**LOC100786939 – Adenosylhomocysteinase in Glycine max**

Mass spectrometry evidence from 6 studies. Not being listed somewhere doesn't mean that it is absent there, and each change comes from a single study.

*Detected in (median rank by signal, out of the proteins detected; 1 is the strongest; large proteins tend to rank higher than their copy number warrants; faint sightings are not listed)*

- root	rank 17 of 5500 (1 study)
- leaf	rank 290 of 1800 (4 studies, 74 to 1000)
- alternative protein food	rank 580 of 4300 (1 study)
- leaf (Glycine max with Tetranychus urticae)	rank 510 of 840 (1 study)